# TUB Tubby protein homolog in Homo sapiens

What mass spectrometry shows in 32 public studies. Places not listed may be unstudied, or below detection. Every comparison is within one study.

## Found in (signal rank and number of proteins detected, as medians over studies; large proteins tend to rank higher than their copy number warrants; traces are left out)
• KCNR cells  no. 3900 of 8700 (1 study)
• cortical organoids  no. 3400 of 6100 (1 study)
• prefrontal cortex  no. 4100 of 8500 (1 study)
• iPSC-derived cortical neurons  no. 3100 of 4600 (1 study)
• hippocampal graft (Homo sapiens with Mus musculus)  no. 4100 of 7600 (1 study)
• hippocampus  no. 3500 of 5300 (1 study)
• cerebral organoids  no. 4000 of 6800 (2 studies, 2900 to 5200)
• iPSC-derived neurons  no. 4700 of 7600 (2 studies, 4400 to 5000)
• iPSC-derived neural cells  no. 5100 of 8300 (1 study)
• brain  no. 4400 of 6300 (1 study)
• HEK293T cells  no. 5000 of 7600 (1 study)
• BE(2)-C cells  no. 5200 of 7400 (1 study)
• iPSC-derived dopaminergic neurons  no. 5600 of 8800 (1 study)
• Mast97 cells  no. 5700 of 8700 (1 study)
• MAST109 cells  no. 5800 of 8700 (1 study)
• D283 Med cells  no. 6600 of 9600 (1 study)

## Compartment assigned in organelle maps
• plasma membrane  HEK293 cells

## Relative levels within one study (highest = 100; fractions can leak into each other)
• autonomic ganglia cancer cell lines 100, thyroid cancer cells 97, central nervous system cancer cell lines 91, endometrium cancer cell lines 83, down to haematopoietic and lymphoid cancer cell lines 37

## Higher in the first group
• term vs second trimester gestation, in extracellular vesicles isolated from human amniotic fluid: quantified only in Term (n=6)
• cortical organoids (IDMA medium) vs undifferentiated iPSCs, in 10-week cortical organoids differentiated from human induced pluripotent stem cells vs human induced pluripotent stem cells (UCLiOO017-A-1 line): 3.5-fold (n=3)
• Ngn2-induced neurons (18 days) vs hiPSCs, in human hiPSC-derived Ngn2-induced neurons vs human hiPSCs: 14-fold (n=2)
• day 14 of neuronal induction vs undifferentiated iPSCs, in human iPSC-derived cells carrying doxycycline-inducible NGN2, cultured feeder-free: 4.5-fold (n=3)
• day 21 of neuronal differentiation vs undifferentiated iPSCs, in human KOLF2.1J iPSCs differentiated into neurons in culture: 6.6-fold (n=5)
• day 28 of neuronal differentiation vs undifferentiated iPSCs, in human KOLF2.1J iPSCs differentiated into neurons in culture: 7.9-fold (n=5)
• 5 uM brequinar (24 h) vs DMSO, in human PaTu-8988T pancreatic cancer cells: 1.6-fold (n=3)
• rosiglitazone vs DMSO (8 days), in in vitro differentiated human SGBS adipocytes: 1.7-fold (n=3)

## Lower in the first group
• TGS1 knockdown vs control shRNA, in human acute myeloid leukaemia cells: 1.6-fold (n=3)
• development group (neonates and infants) vs children and adults, in brain microvessels isolated from post-mortem human cortex: 12-fold (n=10)
• MG132 vs DMSO in cysteine-free medium, in human HEK293T cells: 1.7-fold (n=4)
• day 4 vs day 0 of neuronal differentiation, in H9 human embryonic stem cells differentiating into induced neurons by NGN2 induction: 1.5-fold (n=2)
• day 6 vs day 0 of neuronal differentiation, in H9 human embryonic stem cells differentiating into induced neurons by NGN2 induction: 2.2-fold (n=2)
• day 8 vs day 0 of neuronal differentiation, in H9 human embryonic stem cells differentiating into induced neurons by NGN2 induction: 5.4-fold (n=2)
• day 10 vs day 0 of neuronal differentiation, in H9 human embryonic stem cells differentiating into induced neurons by NGN2 induction: 4.5-fold (n=2)
• day 12 vs day 0 of neuronal differentiation, in H9 human embryonic stem cells differentiating into induced neurons by NGN2 induction: 7-fold (n=2)
• iPSC 201B7 vs parental dermal fibroblasts, in human induced pluripotent stem cells 201B7 vs human dermal fibroblasts HDF1388 in culture: 2.3-fold (n=3)
• chronic BRAF-inhibitor resistant vs parental, both DMSO-treated, in human K029A melanoma cells: 2-fold (n=3)

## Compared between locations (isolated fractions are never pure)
• isolated cerebral vessels vs bulk cortical tissue, in cortical brain tissue of healthy adult humans: 4.5-fold higher (n=4)
• 100,000 g pellet vs 10,000 g pellet, in extracellular vesicles from conditioned medium of human Jurkat cells: 1.8-fold higher (n=3)